## Rattus norvegicus Mast cell protease 2 (Mcpt2) [P00770]

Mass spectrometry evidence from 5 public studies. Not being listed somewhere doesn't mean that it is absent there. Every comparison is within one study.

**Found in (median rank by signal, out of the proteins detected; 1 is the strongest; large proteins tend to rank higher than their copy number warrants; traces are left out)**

bronchoalveolar lavage fluid | rank 23 of 470 (1 study)
colon | rank 180 of 1800 (1 study)
intestinal fluid | rank 270 of 480 (1 study)
lung | rank 1700 of 7600 (2 studies, 1300 to 2100)

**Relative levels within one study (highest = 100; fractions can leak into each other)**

lung 100, kidney 6

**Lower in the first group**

LD4 photodynamic therapy vs untreated TNBS colitis model [colon tissue of rats]: 2.6x (n=3)

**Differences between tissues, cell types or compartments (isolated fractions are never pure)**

lung vs kidney [Rattus norvegicus]: 15x higher (n=4)